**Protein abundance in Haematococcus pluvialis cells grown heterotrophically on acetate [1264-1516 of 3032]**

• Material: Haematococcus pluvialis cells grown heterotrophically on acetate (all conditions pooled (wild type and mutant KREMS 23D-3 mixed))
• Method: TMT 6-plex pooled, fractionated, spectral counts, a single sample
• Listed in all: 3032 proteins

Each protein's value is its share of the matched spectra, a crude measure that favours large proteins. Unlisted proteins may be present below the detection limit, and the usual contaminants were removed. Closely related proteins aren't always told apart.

| Rank | Gene name | Description | Abundance (%) |
| --- | --- | --- | --- |
| 1264 | HaLaN_06399 | Protein kinase domain-containing protein | 0.018 |
| 1265 | HaLaN_03486 | Qa-SNARE protein, Tlg2/syntaxin16-family | 0.018 |
| 1266 | HaLaN_31991 | Uncharacterized protein | 0.018 |
| 1267 | HaLaN_30720 | SRP54 domain-containing protein | 0.018 |
| 1268 | HaLaN_12573 | AAA domain-containing protein | 0.018 |
| 1269 | HaLaN_01033 | APH domain-containing protein | 0.018 |
| 1270 | HaLaN_22830 | Carbohydrate-Binding Module Family 45 | 0.018 |
| 1271 | cemA | envelope membrane protein, chloroplastic | 0.018 |
| 1272 | ycf4 | Photosystem I assembly protein Ycf4 | 0.018 |
| 1273 | HaLaN_13056 | Uncharacterized protein | 0.018 |
| 1274 | HaLaN_30063 | NGN domain-containing protein | 0.018 |
| 1275 | HaLaN_08009 | ATP-dependent Clp protease proteolytic subunit | 0.018 |
| 1276 | HaLaN_05708 | PCI domain-containing protein | 0.018 |
| 1277 | HaLaN_26530 | Elongation factor G1 | 0.018 |
| 1278 | HaLaN_06055 | Aamy domain-containing protein | 0.018 |
| 1279 | HaLaN_22091 | ATP-binding cassette transporter | 0.018 |
| 1280 | HaLaN_07978 | Uncharacterized protein | 0.018 |
| 1281 | HaLaN_06459 | VOC domain-containing protein | 0.018 |
| 1282 | HaLaN_03382 | GYF domain-containing protein | 0.018 |
| 1283 | HaLaN_12345 | Plasma membrane ATPase | 0.018 |
| 1284 | HaLaN_19782 | W2 domain-containing protein | 0.018 |
| 1285 | HaLaN_23487 | 40S ribosomal protein S11 | 0.018 |
| 1286 | HaLaN_21367 | Uncharacterized protein | 0.018 |
| 1287 | HaLaN_28471 | Uncharacterized protein | 0.018 |
| 1288 | HaLaN_24354 | Uncharacterized protein | 0.018 |
| 1289 | HaLaN_20969 | C2H2-type domain-containing protein | 0.018 |
| 1290 | HaLaN_08309 | 40S ribosomal protein S15a | 0.018 |
| 1291 | HaLaN_17617 | DUF7880 domain-containing protein | 0.018 |
| 1292 | HaLaN_04278 | Uncharacterized protein | 0.018 |
| 1293 | HaLaN_08322 | Pentapeptide repeat-containing protein | 0.018 |
| 1294 | HaLaN_11932 | SURP motif domain-containing protein | 0.018 |
| 1295 | HaLaN_22402 | Alpha-amylase | 0.018 |
| 1296 | HaLaN_30388 | Fe2OG dioxygenase domain-containing protein | 0.018 |
| 1297 | HaLaN_03898 | 60S ribosomal protein L38 | 0.018 |
| 1298 | HaLaN_17061 | TPT domain-containing protein | 0.018 |
| 1299 | HaLaN_03730 | RAP domain-containing protein | 0.018 |
| 1300 | HaLaN_17098 | Uncharacterized protein | 0.018 |
| 1301 | HaLaN_10640 | Adaptin_N domain-containing protein | 0.018 |
| 1302 | HaLaN_15581 | Uncharacterized protein | 0.018 |
| 1303 | HaLaN_20253 | Uncharacterized protein | 0.018 |
| 1304 | HaLaN_01295 | Vacuolar protein sorting-associated protein 51 homolog | 0.018 |
| 1305 | HaLaN_27078 | Putative epimerase | 0.018 |
| 1306 | HaLaN_26733 | Kinesin-like calmodulin binding protein | 0.016 |
| 1307 | HaLaN_30342 | Malate dehydrogenase | 0.016 |
| 1308 | HaLaN_28302 | Acyl-coenzyme A oxidase | 0.016 |
| 1309 | HaLaN_01919 | SurE domain-containing protein | 0.016 |
| 1310 | HaLaN_25107 | Clathrin heavy chain | 0.016 |
| 1311 | HaLaN_06069 | Imidazole glycerol phosphate synthase, chloroplastic | 0.016 |
| 1312 | HaLaN_06807 | Sulfotransferase | 0.016 |
| 1313 | HaLaN_17928 | Glucose-6-phosphate 1-epimerase | 0.016 |
| 1314 | HaLaN_21221 | Acetolactate synthase | 0.016 |
| 1315 | HaLaN_31369 | SRP54 domain-containing protein | 0.016 |
| 1316 | HaLaN_17337 | PlsC domain-containing protein | 0.016 |
| 1317 | HaLaN_01469 | Uncharacterized protein | 0.016 |
| 1318 | HaLaN_00035 | KRR-R motif-containing protein 1 | 0.016 |
| 1319 | HaLaN_13705 | Ribosomal protein S27A component of cytosolic 80S ribosome and 40S small subunit | 0.016 |
| 1320 | HaLaN_26772 | Pyruvate kinase | 0.016 |
| 1321 | HaLaN_16731 | Asparagine synthetase [glutamine-hydrolyzing] | 0.016 |
| 1322 | HaLaN_16271 | Aldedh domain-containing protein | 0.016 |
| 1323 | HaLaN_04857 | 4Fe-4S ferredoxin-type domain-containing protein | 0.016 |
| 1324 | HaLaN_21423 | Aldedh domain-containing protein | 0.016 |
| 1325 | HaLaN_30983 | Ribosomal_L18e/L15P domain-containing protein | 0.016 |
| 1326 | HaLaN_27428 | Fe2OG dioxygenase domain-containing protein | 0.016 |
| 1327 | HaLaN_26989 | tRNA-binding domain-containing protein | 0.016 |
| 1328 | HaLaN_15126 | Uncharacterized protein | 0.016 |
| 1329 | HaLaN_09884 | 60S ribosomal export protein NMD3 | 0.016 |
| 1330 | HaLaN_08503 | Hflx-type G domain-containing protein | 0.016 |
| 1331 | HaLaN_06761 | Apyrase | 0.016 |
| 1332 | HaLaN_19894 | Conserved oligomeric Golgi complex subunit 3 | 0.016 |
| 1333 | HaLaN_25827 | RRM domain-containing protein | 0.016 |
| 1334 | HaLaN_04974 | Sulfurtransferase | 0.016 |
| 1335 | HaLaN_00812 | FAD-linked oxidase | 0.016 |
| 1336 | HaLaN_10145 | Cyclic nucleotide-binding domain-containing protein | 0.016 |
| 1337 | HaLaN_28510 | Anthranilate phosphoribosyltransferase, chloroplastic | 0.016 |
| 1338 | HaLaN_11720 | GTPase Der | 0.016 |
| 1339 | HaLaN_09443 | Histone H1/5 | 0.016 |
| 1340 | HaLaN_17712 | M20_dimer domain-containing protein | 0.016 |
| 1341 | HaLaN_12835 | Acyl-coenzyme A oxidase | 0.016 |
| 1342 | HaLaN_16006 | Aha1_N domain-containing protein | 0.016 |
| 1343 | HaLaN_32755 | Acetyl-CoA carboxytransferase | 0.016 |
| 1344 | HaLaN_19335 | Peptidase S49 domain-containing protein | 0.016 |
| 1345 | HaLaN_22687 | Prot_ATP_ID_OB domain-containing protein | 0.016 |
| 1346 | HaLaN_21397 | CULLIN_2 domain-containing protein | 0.016 |
| 1347 | HaLaN_03186 | Outer dynein arm-docking complex subunit 1 | 0.016 |
| 1348 | HaLaN_16152 | DUF6816 domain-containing protein | 0.016 |
| 1349 | HaLaN_06851 | AA_TRNA_LIGASE_II domain-containing protein | 0.016 |
| 1350 | HaLaN_03076 | Uroporphyrinogen-III synthase | 0.016 |
| 1351 | HaLaN_13786 | 15-cis-phytoene synthase | 0.016 |
| 1352 | HaLaN_30130 | Vacuolar protein sorting-associated protein 29 | 0.016 |
| 1353 | HaLaN_00094 | Aha1_N domain-containing protein | 0.016 |
| 1354 | orf294 | LAGLIDADG DNA endonuclease family protein | 0.016 |
| 1355 | HaLaN_06974 | OBG-type G domain-containing protein | 0.016 |
| 1356 | HaLaN_06843 | Uncharacterized protein | 0.016 |
| 1357 | HaLaN_00441 | Uncharacterized protein | 0.016 |
| 1358 | HaLaN_05078 | Aspartate--tRNA ligase | 0.016 |
| 1359 | HaLaN_10392 | Kinesin-like protein | 0.016 |
| 1360 | HaLaN_02998 | Monooxygenase | 0.016 |
| 1361 | HaLaN_06332 | Obg-like ATPase 1 | 0.016 |
| 1362 | HaLaN_06201 | AAA_lid_9 domain-containing protein | 0.016 |
| 1363 | HaLaN_08840 | Uncharacterized protein | 0.016 |
| 1364 | HaLaN_00898 | Protein kinase domain-containing protein | 0.016 |
| 1365 | HaLaN_24931 | Uncharacterized protein | 0.016 |
| 1366 | HaLaN_00343 | Oil globule associated protein | 0.016 |
| 1367 | HaLaN_04423 | Uncharacterized protein | 0.016 |
| 1368 | HaLaN_01067 | Protein kinase domain-containing protein | 0.016 |
| 1369 | HaLaN_06420 | Nucleoplasmin-like domain-containing protein | 0.016 |
| 1370 | HaLaN_16585 | V-type proton ATPase subunit C | 0.016 |
| 1371 | HaLaN_27256 | tRNA-binding domain-containing protein | 0.016 |
| 1372 | HaLaN_12006 | Methyltransf_11 domain-containing protein | 0.016 |
| 1373 | HaLaN_00312 | Uncharacterized protein | 0.016 |
| 1374 | HaLaN_06683 | EHD_N domain-containing protein | 0.016 |
| 1375 | HaLaN_09167 | Uncharacterized protein | 0.016 |
| 1376 | HaLaN_25300 | Calcium-dependent protein kinase | 0.016 |
| 1377 | HaLaN_19474 | Vacuolar protein sorting-associated protein 52 homolog | 0.016 |
| 1378 | HaLaN_07812 | Valine--tRNA ligase | 0.016 |
| 1379 | HaLaN_00013 | Phosphoribosylaminoimidazole carboxylase | 0.016 |
| 1380 | HaLaN_06031 | Uncharacterized protein | 0.016 |
| 1381 | HaLaN_07929 | Histone H1/5 | 0.016 |
| 1382 | HaLaN_23938 | AMPK1_CBM domain-containing protein | 0.016 |
| 1383 | HaLaN_03269 | Bifunctional lysine-specific demethylase and histidyl-hydroxylase | 0.016 |
| 1384 | HaLaN_06299 | Uncharacterized protein | 0.016 |
| 1385 | HaLaN_05428 | S4 RNA-binding domain-containing protein | 0.016 |
| 1386 | HaLaN_01035 | Uncharacterized protein | 0.016 |
| 1387 | HaLaN_03450 | SEC7 domain-containing protein | 0.016 |
| 1388 | HaLaN_03766 | Inositol-3-phosphate synthase | 0.016 |
| 1389 | HaLaN_15549 | Chaperonin | 0.016 |
| 1390 | HaLaN_02582 | GST N-terminal domain-containing protein | 0.016 |
| 1391 | HaLaN_21195 | WW domain-containing protein | 0.016 |
| 1392 | HaLaN_31601 | 3HCDH_N domain-containing protein | 0.016 |
| 1393 | HaLaN_01388 | Conserved oligomeric Golgi complex subunit 1 | 0.016 |
| 1394 | HaLaN_07154 | Minor histocompatibility antigen H13 | 0.016 |
| 1395 | HaLaN_31308 | Uncharacterized protein | 0.016 |
| 1396 | HaLaN_30395 | Glutaminase | 0.016 |
| 1397 | HaLaN_20115 | Uncharacterized protein | 0.016 |
| 1398 | HaLaN_20671 | RAC_head domain-containing protein | 0.016 |
| 1399 | HaLaN_03588 | Chloroplast lumenal protein | 0.016 |
| 1400 | HaLaN_19667 | Serine/threonine-protein phosphatase | 0.016 |
| 1401 | HaLaN_12479 | Starch synthase, chloroplastic/amyloplastic | 0.016 |
| 1402 | HaLaN_04478 | Iso_dh domain-containing protein | 0.016 |
| 1403 | HaLaN_27137 | T-complex protein, epsilon subunit | 0.016 |
| 1404 | HaLaN_04217 | Uncharacterized protein | 0.014 |
| 1405 | HaLaN_03282 | Nup54 domain-containing protein | 0.014 |
| 1406 | HaLaN_17269 | Dynein regulatory complex protein 10 | 0.014 |
| 1407 | HaLaN_20102 | SPX domain-containing protein | 0.014 |
| 1408 | HaLaN_06300 | Uncharacterized protein | 0.014 |
| 1409 | HaLaN_28952 | TF-B3 domain-containing protein | 0.014 |
| 1410 | HaLaN_14286 | ABC transporter domain-containing protein | 0.014 |
| 1411 | HaLaN_13481 | Uncharacterized protein | 0.014 |
| 1412 | HaLaN_17307 | Quinolinate phosphoribosyltransferase [decarboxylating] | 0.014 |
| 1413 | HaLaN_09744 | FAS1 domain-containing protein | 0.014 |
| 1414 | HaLaN_14244 | DNA helicase | 0.014 |
| 1415 | HaLaN_09109 | Prefoldin subunit 1 | 0.014 |
| 1416 | HaLaN_19989 | Uncharacterized protein | 0.014 |
| 1417 | HaLaN_10839 | Uncharacterized protein | 0.014 |
| 1418 | HaLaN_13494 | Uncharacterized protein | 0.014 |
| 1419 | HaLaN_16269 | NADH-quinone oxidoreductase | 0.014 |
| 1420 | HaLaN_20623 | CYTH domain-containing protein | 0.014 |
| 1421 | HaLaN_19781 | W2 domain-containing protein | 0.014 |
| 1422 | HaLaN_08905 | Uncharacterized protein | 0.014 |
| 1423 | HaLaN_08755 | Uncharacterized protein | 0.014 |
| 1424 | HaLaN_09004 | Uncharacterized protein | 0.014 |
| 1425 | HaLaN_08568 | Nitrate/nitrite transporter | 0.014 |
| 1426 | HaLaN_06440 | PBP_domain domain-containing protein | 0.014 |
| 1427 | HaLaN_00311 | TYR_PHOSPHATASE_2 domain-containing protein | 0.014 |
| 1428 | HaLaN_29142 | Complex1_30kDa domain-containing protein | 0.014 |
| 1429 | HaLaN_31513 | Alpha-type protein kinase domain-containing protein | 0.014 |
| 1430 | HaLaN_11530 | Phosphoinositide phosphatase SAC9 | 0.014 |
| 1431 | HaLaN_09468 | FAD-binding oxidoreductase | 0.014 |
| 1432 | HaLaN_24609 | Uncharacterized protein | 0.014 |
| 1433 | HaLaN_14320 | Uncharacterized protein | 0.014 |
| 1434 | HaLaN_11071 | Uncharacterized protein | 0.014 |
| 1435 | HaLaN_05571 | Pyruvate kinase | 0.014 |
| 1436 | HaLaN_21177 | Uncharacterized protein | 0.014 |
| 1437 | HaLaN_10401 | Non-specific serine/threonine protein kinase | 0.014 |
| 1438 | HaLaN_12167 | Peptidyl-prolyl cis-trans isomerase | 0.014 |
| 1439 | HaLaN_05656 | DEK_C domain-containing protein | 0.014 |
| 1440 | HaLaN_02708 | RNA binding protein | 0.014 |
| 1441 | HaLaN_00629 | Uncharacterized protein | 0.014 |
| 1442 | HaLaN_20114 | Succinate dehydrogenase [ubiquinone] cytochrome b small subunit | 0.014 |
| 1443 | HaLaN_00515 | PLAT domain-containing protein | 0.014 |
| 1444 | HaLaN_16464 | Uncharacterized protein | 0.014 |
| 1445 | HaLaN_07387 | Thioredoxin | 0.014 |
| 1446 | HaLaN_07836 | Flavodoxin-like protein | 0.014 |
| 1447 | HaLaN_10841 | Amino_oxidase domain-containing protein | 0.014 |
| 1448 | HaLaN_19011 | DEK_C domain-containing protein | 0.014 |
| 1449 | HaLaN_10289 | Uncharacterized protein | 0.014 |
| 1450 | HaLaN_17988 | Uncharacterized protein | 0.014 |
| 1451 | HaLaN_27446 | DUF4743 domain-containing protein | 0.014 |
| 1452 | HaLaN_28727 | Uncharacterized protein | 0.014 |
| 1453 | rps11 | 30S ribosomal protein S11, chloroplastic | 0.014 |
| 1454 | HaLaN_00587 | Myosin motor domain-containing protein | 0.014 |
| 1455 | HaLaN_05215 | CMP/dCMP-type deaminase domain-containing protein | 0.014 |
| 1456 | HaLaN_04272 | RED_N domain-containing protein | 0.014 |
| 1457 | HaLaN_01103 | TPR_REGION domain-containing protein | 0.014 |
| 1458 | HaLaN_01923 | S4 RNA-binding domain-containing protein | 0.014 |
| 1459 | HaLaN_08075 | Uncharacterized protein | 0.014 |
| 1460 | HaLaN_15927 | DFDF domain-containing protein | 0.014 |
| 1461 | HaLaN_13669 | RNA helicase | 0.014 |
| 1462 | HaLaN_15784 | PUA_2 domain-containing protein | 0.014 |
| 1463 | HaLaN_17221 | N-acetyltransferase domain-containing protein | 0.014 |
| 1464 | HaLaN_27399 | Translation initiation factor 3 C-terminal domain-containing protein | 0.014 |
| 1465 | HaLaN_15939 | Peptidase_M24_C domain-containing protein | 0.014 |
| 1466 | HaLaN_08569 | Uncharacterized protein | 0.014 |
| 1467 | HaLaN_28578 | Sulfate adenylyltransferase | 0.014 |
| 1468 | HaLaN_04943 | DNA-directed RNA polymerase | 0.014 |
| 1469 | HaLaN_09326 | Uncharacterized protein | 0.014 |
| 1470 | HaLaN_04179 | Uncharacterized protein | 0.014 |
| 1471 | HaLaN_02892 | DHO_dh domain-containing protein | 0.014 |
| 1472 | HaLaN_30055 | AAA domain-containing protein | 0.014 |
| 1473 | HaLaN_00857 | ADP-ribosylation factor-like 6 | 0.014 |
| 1474 | HaLaN_18632 | Uncharacterized protein | 0.014 |
| 1475 | HaLaN_29912 | Heme oxygenase | 0.014 |
| 1476 | HaLaN_27246 | Uncharacterized protein | 0.014 |
| 1477 | HaLaN_14958 | hnRNP_Q_AcD domain-containing protein | 0.014 |
| 1478 | HaLaN_24604 | Uncharacterized protein LOC107419784 | 0.014 |
| 1479 | HaLaN_24207 | NAD(P)-bd_dom domain-containing protein | 0.014 |
| 1480 | HaLaN_20785 | 40S ribosomal protein S17 | 0.014 |
| 1481 | HaLaN_20546 | Deoxyuridine 5'-triphosphate nucleotidohydrolase | 0.014 |
| 1482 | HaLaN_09003 | Cystathionine gamma-synthase | 0.014 |
| 1483 | HaLaN_11861 | Ubiquitin-like modifier-activating enzyme 5 | 0.014 |
| 1484 | HaLaN_09828 | Ketopantoate reductase N-terminal domain-containing protein | 0.014 |
| 1485 | HaLaN_16172 | Rhodanese domain-containing protein | 0.014 |
| 1486 | HaLaN_09304 | Uncharacterized protein | 0.014 |
| 1487 | HaLaN_02414 | Inositol-1-monophosphatase | 0.014 |
| 1488 | HaLaN_04197 | Peptidase_M3 domain-containing protein | 0.014 |
| 1489 | HaLaN_01372 | Pyruvate dehydrogenase E1 component subunit beta | 0.014 |
| 1490 | HaLaN_01176 | Phosphoenolpyruvate carboxykinase | 0.014 |
| 1491 | HaLaN_15946 | Uncharacterized protein | 0.014 |
| 1492 | HaLaN_18205 | GYF_2 domain-containing protein | 0.014 |
| 1493 | HaLaN_28423 | SRP72 domain-containing protein | 0.014 |
| 1494 | HaLaN_01274 | CTP synthase | 0.014 |
| 1495 | HaLaN_22876 | Uncharacterized protein | 0.014 |
| 1496 | HaLaN_21424 | Rhodanese-like protein | 0.014 |
| 1497 | HaLaN_22556 | Uncharacterized protein | 0.014 |
| 1498 | HaLaN_23488 | 40S ribosomal protein S27 | 0.014 |
| 1499 | HaLaN_02625 | Tropinone reductase | 0.014 |
| 1500 | HaLaN_02429 | TPR_REGION domain-containing protein | 0.014 |
| 1501 | HaLaN_03879 | RidA family protein | 0.014 |
| 1502 | HaLaN_03002 | Uncharacterized protein | 0.014 |
| 1503 | HaLaN_32472 | V-type proton ATPase subunit D | 0.014 |
| 1504 | HaLaN_01233 | RNA-binding protein Musashi 1 | 0.014 |
| 1505 | HaLaN_28105 | Sulfur stress regulator | 0.014 |
| 1506 | HaLaN_25598 | 3-dehydroquinate synthase | 0.014 |
| 1507 | HaLaN_10898 | AMP-binding domain-containing protein | 0.014 |
| 1508 | HaLaN_05753 | Importin N-terminal domain-containing protein | 0.014 |
| 1509 | HaLaN_02712 | Ankyrin repeat domain-containing protein 2 | 0.014 |
| 1510 | HaLaN_02301 | Exportin-1 | 0.014 |
| 1511 | HaLaN_11675 | PPDK_N domain-containing protein | 0.014 |
| 1512 | HaLaN_04126 | Glycerol-3-phosphate acyltransferase | 0.014 |
| 1513 | HaLaN_02635 | DEAD box RNA helicase | 0.014 |
| 1514 | HaLaN_04768 | WD_REPEATS_REGION domain-containing protein | 0.014 |
| 1515 | HaLaN_18477 | Pre-mRNA-splicing factor ISY1 | 0.014 |
| 1516 | HaLaN_02395 | Brix domain-containing protein | 0.014 |